Pyruvate synthase (MSMEG_4646) in Mycolicibacterium smegmatis

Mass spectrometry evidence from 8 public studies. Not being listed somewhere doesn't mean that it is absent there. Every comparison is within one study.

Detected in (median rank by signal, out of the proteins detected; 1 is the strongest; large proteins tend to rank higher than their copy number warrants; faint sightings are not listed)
  cultured cells	no. 350 of 2800 (7 studies, 95 to 740)

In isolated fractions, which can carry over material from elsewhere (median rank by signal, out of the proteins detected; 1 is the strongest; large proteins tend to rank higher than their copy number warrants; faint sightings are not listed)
  cultured cells, soluble fraction	no. 120 of 1600 (1 study)

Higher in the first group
  Mycolicibacterium smegmatis MC2 155 cultures grown in 7H9 medium | heat shock 45 °C for 3 h vs 37 °C, wild type | 1.5× (n=3)